## Tlcd4 (TLC domain-containing protein 4) in Mus musculus

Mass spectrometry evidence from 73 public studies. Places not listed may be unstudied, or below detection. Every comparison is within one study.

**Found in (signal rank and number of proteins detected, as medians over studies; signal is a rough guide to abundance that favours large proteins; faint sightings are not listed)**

- cerebellum — rank 2200 of 6500 (2 studies, 830 to 3500)
- liver — rank 2500 of 5700 (48 studies, middle half 2100 to 3000)
- dorsal root ganglion — rank 3200 of 8800 (2 studies, 3000 to 3300)
- hepatocytes — rank 3200 of 7100 (2 studies, 2700 to 3600)
- sperm — rank 2300 of 3800 (2 studies, 1800 to 2800)
- skeletal muscle — rank 2500 of 3900 (2 studies, 2200 to 2800)
- NSC-34 cells — rank 3300 of 6300 (1 study)
- pancreatic islets — rank 4300 of 8500 (2 studies, 3200 to 5300)
- cortex — rank 4200 of 6700 (1 study)
- spleen — rank 4700 of 8300 (2 studies)
- cerebral cortex — rank 4400 of 7000 (1 study)
- brain — rank 4300 of 6800 (8 studies, middle half 3900 to 4800)
- testis — rank 4800 of 8400 (1 study)
- thalamus — rank 5100 of 8800 (1 study)
- CD8+ T cells — rank 5100 of 7700 (1 study)
- MIN6 cells — rank 5500 of 8300 (1 study)
- primary neurons — rank 6400 of 9200 (1 study)

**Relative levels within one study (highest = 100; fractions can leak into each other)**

- cerebellum 100, cerebral cortex 57, hippocampus 47
- dorsal root ganglion 100, dorsal spinal cord 42

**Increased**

- brain of C57BL/6J mice | 4 weeks vs 1 week of age | 1.8-fold (n=9)
- liver of female Lal-/- (lysosomal acid lipase-deficient) mice | lanifibranor (30 mg/kg, 21 days) vs vehicle | 2.8-fold (n=4)
- cytoplasmic fraction of livers from 3-month-old C57BL/6 mice | hepatocyte Atg7 knockout with p62 S351A vs control | 1.8-fold

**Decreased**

- tibial bone marrow of adult male C57BL/6JCrl mice | adenine-induced chronic kidney disease vs control diet, both vehicle-treated | 1.8-fold (n=5)
- hippocampus of 10-week-old male mice | CMTR1 conditional knockout (Emx1-Cre) vs wild type | 1.3-fold (n=4)
- livers of adult female mice after 24 h fasting | hepatocyte Tsc1 knockout with RagA GTP vs wild type | 1.5-fold (n=4)
- spleen of C57BL/6J mice | 4 weeks vs 1 week of age | 3.9-fold (n=10)
- testes of adult mice | Mov10l1 conditional knockout vs littermate control | quantified only in Control (n=5)

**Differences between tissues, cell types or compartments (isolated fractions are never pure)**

- Mus musculus | dorsal spinal cord vs dorsal root ganglia | 2.3-fold lower (n=6)